**Oryza sativa RPL5 – Large ribosomal subunit protein uL5c [Q9ZST0]**

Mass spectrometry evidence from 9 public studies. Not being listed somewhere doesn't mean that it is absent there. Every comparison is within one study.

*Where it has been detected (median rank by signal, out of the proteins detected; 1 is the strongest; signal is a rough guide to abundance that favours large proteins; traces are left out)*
- leaf; no. 480 of 6200 (7 studies, 200 to 2300)
- seedling; no. 590 of 4200 (1 study)
- shoot (Oryza sativa with Rhizoctonia solani); no. 1200 of 4300 (1 study)
- shoot; no. 1200 of 4300 (1 study)
- leaf (Oryza sativa with Magnaporthe oryzae); no. 1400 of 2300 (1 study)